**secF (Protein translocase subunit SecF) in Escherichia coli**

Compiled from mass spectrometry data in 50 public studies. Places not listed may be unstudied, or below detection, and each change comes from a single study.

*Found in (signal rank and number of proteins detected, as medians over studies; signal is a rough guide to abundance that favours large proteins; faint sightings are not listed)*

biofilm | no. 790 of 2100 (2 studies, 700 to 880)
cultured cells | no. 880 of 1900 (41 studies, middle half 670 to 1100)
cultured cells (Escherichia coli with Escherichia phage hildybeyeler) | no. 1200 of 2400 (1 study)
cultured cells (Escherichia coli with Piromyces finnis) | no. 1000 of 1600 (1 study)
cultured cells (Escherichia coli with Escherichia virus T7) | no. 1700 of 2700 (1 study)

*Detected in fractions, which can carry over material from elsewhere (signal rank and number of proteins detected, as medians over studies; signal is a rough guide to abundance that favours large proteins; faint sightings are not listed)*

cultured cells, membrane vesicles, gradient fraction 4 | no. 140 of 2000 (1 study)
cultured cells, membrane vesicles, gradient fraction 3 | no. 140 of 1600 (1 study)
cultured cells, membrane vesicles, gradient fraction 5 | no. 170 of 2000 (1 study)
cultured cells, membrane vesicles, gradient fraction 2 | no. 120 of 760 (1 study)
cultured cells, membrane vesicles, gradient fraction 6 | no. 210 of 2000 (1 study)
cultured cells, membrane vesicles, gradient fraction 7 | no. 280 of 2000 (1 study)
cultured cells, membranes | no. 260 of 1600 (2 studies, 240 to 280)
cultured cells, membrane vesicles, gradient fraction 11 | no. 310 of 1900 (1 study)
cultured cells, inclusion bodies | no. 250 of 1100 (1 study)
cultured cells, protein aggregates | no. 360 of 2400 (1 study)
cultured cells, membrane vesicles | no. 340 of 1500 (1 study)
cultured cells, membrane vesicles, gradient fraction 8 | no. 410 of 2000 (1 study)
cultured cells, insoluble fraction | no. 460 of 1900 (1 study)

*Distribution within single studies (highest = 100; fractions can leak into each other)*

fractions of cultured cells: membrane vesicles, gradient fraction 4 100, membrane vesicles, gradient fraction 3 89, membrane vesicles, gradient fraction 5 77, membrane vesicles, gradient fraction 2 64, down to membrane vesicles 33
fractions of cultured cells: Tris/Triton X-100-soluble fraction 100, Tris/SDS-soluble fraction 96

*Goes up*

Escherichia coli K-12 cells growing in LB | 90 min outgrowth vs stationary phase (0 min) | 7.9× (n=2)
Escherichia coli K-12 MG1655 cells grown in Gutnick minimal medium and nitrogen-starved for 24 h | hfq deletion vs wild type | 2.3× (n=3)

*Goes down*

Escherichia coli K-12 DH5α cells grown in M9LB medium | early stationary phase vs exponential phase | 1.4× (n=3)
OOPS interphase (protein-RNA adducts) from UV-cross-linked Escherichia coli K-12 DH5α cells grown in M9LB medium | early stationary phase vs exponential phase | 2.1× (n=3)
Escherichia coli K-12 MG1655 cultures | 5x rnpA49 amplification vs rnpA49 parent, both at 40 C | 1.4× (n=2)

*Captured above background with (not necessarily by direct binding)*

anti-FLAG pull-downs of peptidisc-reconstituted membrane proteome from Escherichia coli K-12 cells | PpiD-SPA pull-down vs control pull-down | 330× (n=6)
anti-FLAG pull-downs of peptidisc-reconstituted membrane proteome from Escherichia coli K-12 cells | SecY-SPA pull-down vs control pull-down | 85× (n=3)

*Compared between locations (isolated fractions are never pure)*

Escherichia coli K-12 MG1655 cells grown in LB to early stationary phase | Tris/Triton X-100-soluble fraction vs Tris-soluble fraction | quantified only in Triton-soluble (n=3)
Escherichia coli K-12 MG1655 cells grown in LB to early stationary phase | Tris/SDS-soluble fraction vs Tris-soluble fraction | quantified only in SDS-soluble (n=3)